Canis lupus MPZL1 Myelin protein zero like 1 [A0A5F4BR80]

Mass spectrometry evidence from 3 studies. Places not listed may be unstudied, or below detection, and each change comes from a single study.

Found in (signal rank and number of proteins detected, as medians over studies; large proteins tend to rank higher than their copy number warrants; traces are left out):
cerebrospinal fluid	rank 160 of 1000 (1 study)
endothelial colony-forming cells	rank 3800 of 7200 (1 study)

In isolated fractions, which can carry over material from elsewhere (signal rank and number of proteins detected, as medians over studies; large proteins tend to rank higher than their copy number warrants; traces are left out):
cerebrospinal fluid, depleted of abundant proteins	rank 200 of 1100 (1 study)
cerebrospinal fluid, SEC fraction 5	rank 290 of 1200 (1 study)
dog uterine stromal cells, extracellular vesicles	rank 480 of 2200 (1 study)

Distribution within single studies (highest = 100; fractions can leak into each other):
fractions of cerebrospinal fluid: whole 100, depleted of abundant proteins 72, SEC fraction 5 22, extracellular vesicles 20, down to SEC fraction 4 17

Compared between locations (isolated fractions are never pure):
SEC fraction 3 (EV-enriched) vs intact CSF — pooled cerebrospinal fluid from dogs — 5.5-fold lower (n=3)